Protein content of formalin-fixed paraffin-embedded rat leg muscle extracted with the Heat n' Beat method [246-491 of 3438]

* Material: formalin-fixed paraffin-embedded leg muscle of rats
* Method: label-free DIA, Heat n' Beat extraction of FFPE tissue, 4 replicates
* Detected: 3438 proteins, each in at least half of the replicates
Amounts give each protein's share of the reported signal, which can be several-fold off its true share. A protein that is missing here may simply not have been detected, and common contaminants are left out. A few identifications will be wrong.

Rank	Gene	Accession	Description	Share (ppm)	Seen in
246	Man2b2	Q7TP34	Ab2-450	190	4/4
247	Rps2	P27952	Small ribosomal subunit protein uS5	190	4/4
248	Sar1b	Q5HZY2	Small COPII coat GTPase SAR1B	190	4/4
249	Rpl19	P84100	Large ribosomal subunit protein eL19	180	4/4
250	Pycr3	A0A8I5Y6S6	Pyrroline-5-carboxylate reductase 3	180	4/4
251	Ndufv1	Q5XIH3	NADH dehydrogenase [ubiquinone] flavoprotein 1, mitochondrial	180	4/4
252	Actn1	Q6T487	Actinin, alpha 1	180	4/4
253	Wdr1	Q5RKI0	WD repeat-containing protein 1	180	4/4
254	Acat1	P17764	Acetyl-CoA acetyltransferase, mitochondrial	180	4/4
255	Rpl12	P23358	Large ribosomal subunit protein uL11	180	4/4
256	Vcp	P46462	Transitional endoplasmic reticulum ATPase	180	4/4
257	Rpl5	P09895	Large ribosomal subunit protein uL18	180	4/4
258	LOC120097492	M0RB65	Small ribosomal subunit protein uS4	180	4/4
259	Atp1a1	P06685	Sodium/potassium-transporting ATPase subunit alpha-1	180	4/4
260	Obscn	A0A0G2JUP3	Obscurin, cytoskeletal calmodulin and titin-interacting RhoGEF	180	4/4
261	Eef1a2	P62632	Elongation factor 1-alpha 2	180	4/4
262	Tuba8	Q6AY56	Tubulin alpha-8 chain	180	4/4
263	Rack1	P63245	Small ribosomal subunit protein RACK1	180	4/4
264	Rps3a	P49242	Small ribosomal subunit protein eS1	180	4/4
265	Ube2n	Q9EQX9	Ubiquitin-conjugating enzyme E2 N	180	4/4
266	Bgn	P47853	Biglycan	180	4/4
267	Mcpt1	P09650	Mast cell protease 1	180	4/4
268	Cyc1	D3ZFQ8	Cytochrome c-1	180	4/4
269	Hnrnpk	A0A8L2QEP8	Heterogeneous nuclear ribonucleoprotein K	180	4/4
270	Rps11	P62282	Small ribosomal subunit protein uS17	170	4/4
271	Prdx3	A0A8I5ZMG4	Thioredoxin-dependent peroxide reductase, mitochondrial	170	4/4
272	Hrc	A0A8I5ZZ96	Histidine rich calcium binding protein	170	4/4
273	Trim72	A0JPQ4	Tripartite motif-containing protein 72	170	4/4
274	Trdn	Q9QX75	Triadin	170	4/4
275	Fh	P14408	Fumarate hydratase, mitochondrial	170	4/4
276	Ybx2	D4A3P0	Y box binding protein 2	170	4/4
277	Selenbp1	Q8VIF7	Methanethiol oxidase	170	4/4
278	Rpl14	A0A8I5ZPM1		170	4/4
279	Rpl13a	Q5RK10	Large ribosomal subunit protein uL13	170	4/4
280	Acsl1	P18163	Long-chain-fatty-acid--CoA ligase 1	170	4/4
281	Arhgdia	Q5XI73	Rho GDP-dissociation inhibitor 1	170	4/4
282	Rpl31	P62902	Large ribosomal subunit protein eL31	170	4/4
283	Ybx3	Q62764	Y-box-binding protein 3	160	4/4
284	Rad50	G3V9X6	DNA repair protein RAD50	160	4/4
285	Dld	Q6P6R2	Dihydrolipoyl dehydrogenase, mitochondrial	160	4/4
286	Etfb	Q68FU3	Electron transfer flavoprotein subunit beta	160	4/4
287	Capzb	Q5XI32	F-actin-capping protein subunit beta	160	4/4
288	Cycs	P62898	Cytochrome c, somatic	160	4/4
289	Rps15a	P62246	Small ribosomal subunit protein uS8	160	4/4
290	Csrp1	P47875	Cysteine and glycine-rich protein 1	160	4/4
291	Acyp2	P35745	Acylphosphatase-2	160	4/4
292	Ndufa13	F1LZC5	NADH dehydrogenase [ubiquinone] 1 alpha subcomplex subunit 13	160	4/4
293	Rpl35	P17078	Large ribosomal subunit protein uL29	160	4/4
294	Txn	P11232	Thioredoxin	160	4/4
295	Eif4a1	F7F7A6	RNA helicase	150	4/4
296	Krt8	Q10758	Keratin, type II cytoskeletal 8	150	4/4
297	Rps18	P62271	Small ribosomal subunit protein uS13	150	4/4
298	Rps20	P60868	Small ribosomal subunit protein uS10	150	4/4
299	Dstn	Q7M0E3	Destrin	150	4/4
300	Calm1	D4ABV5	Calmodulin 1	150	4/4
301	LOC100911361	D4A6A2	Heterogeneous nuclear ribonucleoprotein A3	150	4/4
302	Ndufs3	A0A8I6ADT5	NADH dehydrogenase [ubiquinone] iron-sulfur protein 3, mitochondrial	150	4/4
303	Gdi2	P50399	Rab GDP dissociation inhibitor beta	150	4/4
304	Rps6	P62755	Small ribosomal subunit protein eS6	150	4/4
305	Ech1	Q62651	Delta(3,5)-Delta(2,4)-dienoyl-CoA isomerase, mitochondrial	150	4/4
306	Ywhab	P35213	14-3-3 protein beta/alpha	150	4/4
307	Actn4	Q9QXQ0	Alpha-actinin-4	150	4/4
308	Vcl	P85972	Vinculin	140	4/4
309	Rpl32	P62912	Large ribosomal subunit protein eL32	140	4/4
310	Mylk2	G3V731	Myosin light chain kinase 2, skeletal/cardiac muscle	140	4/4
311	Cox4i1	P10888	Cytochrome c oxidase subunit 4 isoform 1, mitochondrial	140	4/4
312	Dnm1	P21575	Dynamin-1	140	4/4
313	Rab1A	Q6NYB7	Ras-related protein Rab-1A	140	4/4
314	C3	M0RBJ7	Complement C3	140	4/4
315	Myl9	B0BMS8	Myosin light chain 9	140	4/4
316	Prdx5	Q9R063	Peroxiredoxin-5, mitochondrial	140	4/4
317	Anxa2	Q07936	Annexin A2	140	4/4
318	ENSRNOG00000065234	A0A8I6B4A1		140	4/4
319	Col3a1	P13941	Collagen alpha-1(III) chain	140	4/4
320	Klhl40	D4AA43	Kelch-like family member 40	140	4/4
321	Myh10	A0A8I5ZJL1	Myosin-10	140	4/4
322	Gstm6	B0BN47		140	4/4
323	Sucla2	F1LM47	Succinate--CoA ligase [ADP-forming] subunit beta, mitochondrial	140	4/4
324	Smtnl2	D3ZUC1	Smoothelin-like 2	140	4/4
325	Rpl23	P62832	Large ribosomal subunit protein uL14	140	4/4
326	Tuba3a	Q68FR8	Tubulin alpha-3 chain	140	4/4
327	Postn	A0A0G2K692	Periostin	140	4/4
328	Hpx	P20059	Hemopexin	140	4/4
329	Rpl18a	P62718	Large ribosomal subunit protein eL20	140	4/4
330	Mug1	D4A6E3	Murinoglobulin 1	140	4/4
331	Rpl27	P61354	Large ribosomal subunit protein eL27	140	4/4
332	Rps16	P62250	Small ribosomal subunit protein uS9	140	4/4
333	Acad10	A0A8I6AVL2		130	4/4
334	Hadhb	Q60587	Trifunctional enzyme subunit beta, mitochondrial	130	4/4
335	Cltc	A0A8I6AGZ0	Clathrin heavy chain	130	4/4
336	Coro1a	Q91ZN1	Coronin-1A	130	4/4
337	Myh3	P12847	Myosin-3	130	4/4
338	Prdx6	A0A8I5ZYW1		130	4/4
339	Gapdhl6	Q498M9	glyceraldehyde-3-phosphate dehydrogenase (phosphorylating)	130	4/4
340	Rpl38	P63174	Large ribosomal subunit protein eL38	130	4/4
341	Macrod1	A0A0G2K5F1	Mono-ADP ribosylhydrolase 1	130	4/4
342	Nid1	F1LM84	Nidogen 1	130	4/4
343	Cct8	D4ACB8	T-complex protein 1 subunit theta	130	4/4
344	Larp4b	A0A8I6AUI4	La ribonucleoprotein 4B	130	4/4
345	Tmpo	A0A8I6GF99		130	4/4
346	Nnt	A0A8I6AQG5		130	4/4
347	Hadh	Q9WVK7	Hydroxyacyl-coenzyme A dehydrogenase, mitochondrial	130	4/4
348	Synpo2	A0A8I5ZYK1		130	4/4
349	Ppfia3	A0A8I5XV57	PTPRF interacting protein alpha 3	130	4/4
350	Myh7b	F7F0L5	Myosin heavy chain 7B	130	4/4
351	Tmod4	D3ZSG3	Tropomodulin 4	130	4/4
352	Ppp2r1a	Q5XI34	Protein phosphatase 2 scaffold subunit A alpha	130	4/4
353	Suclg1	P13086	Succinate--CoA ligase [ADP/GDP-forming] subunit alpha, mitochondrial	130	4/4
354	Fn1	A0A8I6A5M1	Fibronectin	120	4/4
355	Ywhaq	P68255	14-3-3 protein theta	120	4/4
356	Tppp3	Q5PPN5	Tubulin polymerization-promoting protein family member 3	120	4/4
357	Col4a2	A0A8I6AVZ9	Collagen type IV alpha 2 chain	120	4/4
358	Serpina1	P17475	Alpha-1-antiproteinase	120	4/4
359	Uba1	A0A8I5ZY80	Ubiquitin-like modifier-activating enzyme 1	120	4/4
360	Glo1	Q6P7Q4	Lactoylglutathione lyase	120	4/4
361	Rps21	P05765	Small ribosomal subunit protein eS21	120	4/4
362	Anxa5	P14668	Annexin A5	120	4/4
363	Pdia3	P11598	Protein disulfide-isomerase A3	120	4/4
364	Rpl10	Q6PDV7	Large ribosomal subunit protein uL16	120	4/4
365	Immt	A0A0G2JVH4	MICOS complex subunit MIC60	120	4/4
366	Cpa3	P21961	Mast cell carboxypeptidase A	120	4/4
367	Hspa9	A0A8I5ZR52	Stress-70 protein, mitochondrial	120	4/4
368	Pcbp1	A0A8I6AH91	Poly(rC) binding protein 1	120	4/4
369	P56571	P56571	ES1 protein homolog, mitochondrial	120	4/4
370	Aldh6a1	Q02253	Methylmalonate-semialdehyde/malonate-semialdehyde dehydrogenase [acylating], mitochondrial	120	4/4
371	Ces1d	P16303	Carboxylesterase 1D	120	4/4
372	Cdh13	A0A8I6G502		120	4/4
373	Hsp90b1	Q66HD0	Endoplasmin	120	4/4
374	Naca	M0R9L0	Nascent polypeptide associated complex subunit alpha	120	4/4
375	Echs1	P14604	Enoyl-CoA hydratase, mitochondrial	120	4/4
376	Eif5a	Q3T1J1	Eukaryotic translation initiation factor 5A-1	120	4/4
377	Prelp	Q9EQP5	Prolargin	120	4/4
378	Rps27l	P24051	Small ribosomal subunit protein eS27-like	120	4/4
379	AABR07028748.1	F1M269	glyceraldehyde-3-phosphate dehydrogenase (phosphorylating)	120	4/4
380	Rplp1	P19944	Large ribosomal subunit protein P1	120	4/4
381	Rpl17	P24049	Large ribosomal subunit protein uL22	120	4/4
382	AC110981.1	F1M2N4	glyceraldehyde-3-phosphate dehydrogenase (phosphorylating)	120	4/4
383	Rtn2	A0A8I6AVP6	Reticulon	110	4/4
384	Rpl4-ps1	A0A8I6ASF5	Large ribosomal subunit protein uL4	110	4/4
385	Mustn1	Q80XX4	Musculoskeletal embryonic nuclear protein 1	110	4/4
386	LOC100364427	A0A8I6AKK1		110	4/4
387	Sdhb	P21913	Succinate dehydrogenase [ubiquinone] iron-sulfur subunit, mitochondrial	110	4/4
388	Ube2v2	Q7M767	Ubiquitin-conjugating enzyme E2 variant 2	110	4/4
389	Lamc1	F1MAA7	Laminin subunit gamma-1	110	4/4
390	Hnrnpu	Q6IMY8	Heterogeneous nuclear ribonucleoprotein U	110	4/4
391	Hbb	A0A8I6AUL4		110	4/4
392	P4hb	P04785	Protein disulfide-isomerase	110	4/4
393	Acadvl	Q5M9H2	Very long-chain specific acyl-CoA dehydrogenase, mitochondrial	110	4/4
394	Psma3	P18422	Proteasome subunit alpha type-3	110	4/4
395	Rplp0	P19945	Large ribosomal subunit protein uL10	110	4/4
396	Sod2	P07895	Superoxide dismutase [Mn], mitochondrial	110	4/4
397	Gnai2	P04897	Guanine nucleotide-binding protein G(i) subunit alpha-2	110	4/4
398	ENSRNOG00000066942	A0A8I6A8X0		110	4/4
399	Col5a1	A0A8I6GA68	Collagen type V alpha 1 chain	110	4/4
400	Ran	P62828	GTP-binding nuclear protein Ran	110	4/4
401	Gstp1	P04906	Glutathione S-transferase P	110	4/4
402	Mpz	P06907	Myelin protein P0	110	4/4
403	P01836	P01836	Ig kappa chain C region, A allele	110	4/4
404	Fbp2	Q9Z1N1	Fructose-1,6-bisphosphatase isozyme 2	110	4/4
405	Ndufc2	Q5PQZ9		110	4/4
406	ENSRNOG00000067865	A0A8I5Y9H0	Transmembrane protein 107	110	4/4
407	Rpl34	B2RZD4		110	4/4
408	Coq8a	Q5BJQ0	Atypical kinase COQ8A, mitochondrial	110	4/4
409	Idh3B	Q68FX0	Isocitrate dehydrogenase [NAD] subunit beta, mitochondrial	110	4/4
410	Rtn4	Q9JK11	Reticulon-4	110	4/4
411	Tagln2	Q5XFX0	Transgelin-2	110	4/4
412	Hnrnpd	Q9JJ54	Heterogeneous nuclear ribonucleoprotein D0	110	4/4
413	Rps13	P62278	Small ribosomal subunit protein uS15	110	4/4
414	Hspa4l	F7F2F3	Heat shock 70 kDa protein 4L	110	2/4
415	Jph2	Q2PS20	Junctophilin-2	100	4/4
416	Psmb1	A0A8I5ZZZ8	Proteasome subunit beta	100	4/4
417	Rpl36l3	D3ZZ95	60S ribosomal protein L36	100	4/4
418	Rps7	P62083	Small ribosomal subunit protein eS7	100	4/4
419	Lamb2	P15800	Laminin subunit beta-2	100	4/4
420	Gsn	A0A8I6AJ14	Gelsolin	100	4/4
421	Camk2g	P11730	Calcium/calmodulin-dependent protein kinase type II subunit gamma	100	4/4
422	AABR07016623.1	D3ZEI0	Large ribosomal subunit protein eL28	100	4/4
423	Ndufs2	Q641Y2	NADH dehydrogenase [ubiquinone] iron-sulfur protein 2, mitochondrial	100	4/4
424	Ehd2	Q4V8H8	EH domain-containing protein 2	100	4/4
425	Tufm	P85834	Elongation factor Tu, mitochondrial	100	4/4
426	Glul	P09606	Glutamine synthetase	100	4/4
427	Cacna2d1	A0A8J8XTR6	Calcium voltage-gated channel auxiliary subunit alpha2delta 1	100	4/4
428	Rpl11	P62914	Large ribosomal subunit protein uL5	100	4/4
429	Rps19	P17074	Small ribosomal subunit protein eS19	100	4/4
430	Apoe	P02650	Apolipoprotein E	99	4/4
431	Fasn	P12785	Fatty acid synthase	99	4/4
432	Jph1	D3ZQ55	Junctophilin	99	4/4
433	Ivd	P12007	Isovaleryl-CoA dehydrogenase, mitochondrial	99	4/4
434	Acadm	P08503	Medium-chain specific acyl-CoA dehydrogenase, mitochondrial	99	4/4
435	Ndufa4	B2RZD6		99	4/4
436	Gys1	A2RRU1	Glycogen [starch] synthase, muscle	98	4/4
437	Glb1l3	Q5XIL5	Beta-galactosidase-1-like protein 3	98	4/4
438	Fxr1	A0A8I6AM03	RNA-binding protein FXR1	98	4/4
439	Aldh9a1	A0A8I6AQJ5		97	4/4
440	Idh3g	A0A0G2K4Q0		96	4/4
441	Eci1	P23965	Enoyl-CoA delta isomerase 1, mitochondrial	96	4/4
442	Nutf2	P61972	Nuclear transport factor 2	96	4/4
443	Rpl24	P83732	Large ribosomal subunit protein eL24	95	4/4
444	Msn	A0A8I5ZUJ9		94	4/4
445	Fhl3	A0A8I5ZYD8	Four and a half LIM domains protein 3	93	4/4
446	Ahcy	P10760	Adenosylhomocysteinase	92	4/4
447	H1-0	P43278	Histone H1.0	92	4/4
448	Ppp2ca	P63331	Serine/threonine-protein phosphatase 2A catalytic subunit alpha isoform	91	4/4
449	Hnrnpa1	A0A8I6ALC1	Heterogeneous nuclear ribonucleoprotein A1	91	4/4
450	Col4a1	F1MA59	Collagen type IV alpha 1 chain	91	4/4
451	Tmem38a	A6ZIQ8	Trimeric intracellular cation channel type A	91	4/4
452	Psma1	P18420	Proteasome subunit alpha type-1	90	4/4
453	Casq2	A0A8I6A994		90	4/4
454	Cpt1b	Q63704	Carnitine O-palmitoyltransferase 1, muscle isoform	89	4/4
455	Snta1	A0A8J8Y1B9	Alpha-1-syntrophin	89	4/4
456	Srsf2	Q6PDU1	Serine/arginine-rich splicing factor 2	89	4/4
457	Ppib	P24368	Peptidyl-prolyl cis-trans isomerase B	88	4/4
458	Dbi	P11030	Acyl-CoA-binding protein	88	4/4
459	Rnh1	E2RUH2	Ribonuclease inhibitor	87	4/4
460	Ampd3	A0A8I6A0N2	AMP deaminase	87	4/4
461	Lamb1	A0A8I5ZQ25	Laminin subunit beta-1	87	4/4
462	Smyd1	A0A8I6AKQ9	[histone H3]-lysine(4) N-trimethyltransferase	87	4/4
463	Anxa3	P14669	Annexin A3	87	4/4
464	Rps23	P62268	Small ribosomal subunit protein uS12	87	4/4
465	Gnb1	P54311	Guanine nucleotide-binding protein G(I)/G(S)/G(T) subunit beta-1	86	4/4
466	Ppp3ca	P63329	Protein phosphatase 3 catalytic subunit alpha	85	4/4
467	Banf1	Q9R1T1	Barrier-to-autointegration factor	84	4/4
468	Mif	P30904	Macrophage migration inhibitory factor	84	4/4
469	Hk2	P27881	Hexokinase-2	84	4/4
470	Ppp1cb	P62142	Serine/threonine-protein phosphatase PP1-beta catalytic subunit	83	4/4
471	Ndufs4	Q5XIF3	NADH dehydrogenase [ubiquinone] iron-sulfur protein 4, mitochondrial	83	4/4
472	Hadha	Q64428	Trifunctional enzyme subunit alpha, mitochondrial	83	4/4
473	Hspb2	O35878	Heat shock protein beta-2	83	4/4
474	Acp1	P41498	Low molecular weight phosphotyrosine protein phosphatase	82	4/4
475	Uqcrb	B2RYS2	Cytochrome b-c1 complex subunit 7	82	4/4
476	Tgm2	Q9WVJ6	Protein-glutamine gamma-glutamyltransferase 2	82	4/4
477	S100a6	P05964	Protein S100-A6	82	4/4
478	Myl6bl1	D3ZHA7	Myosin light chain 6B like 1	82	4/4
479	Chchd3	A0A8I6AD55	Coiled-coil-helix-coiled-coil-helix domain containing 3	82	4/4
480	Pgrmc2	Q5XIU9	Membrane-associated progesterone receptor component 2	82	4/4
481	Eif3a	Q1JU68	Eukaryotic translation initiation factor 3 subunit A	81	4/4
482	Znrf2	M0RBD9	E3 ubiquitin-protein ligase ZNRF2	81	2/4
483	Nid2	B5DFC9	Nidogen-2	81	4/4
484	Rps25	P62853	Small ribosomal subunit protein eS25	81	4/4
485	Sfpq	Q4KM71	Splicing factor proline/glutamine rich (Polypyrimidine tract binding protein associated)	81	4/4
486	Lama2	A0A0G2JWX2	Laminin subunit alpha 2	81	4/4
487	Psmc1	P62193	26S proteasome regulatory subunit 4	81	4/4
488	Hsd17b10	O70351	3-hydroxyacyl-CoA dehydrogenase type-2	80	4/4
489	Eef1b2	A6IPG1	Elongation factor 1-beta	80	4/4
490	Srsf3	A0A0U1RRV7		80	4/4
491	Ola1	A0JPJ7	Obg-like ATPase 1	80	4/4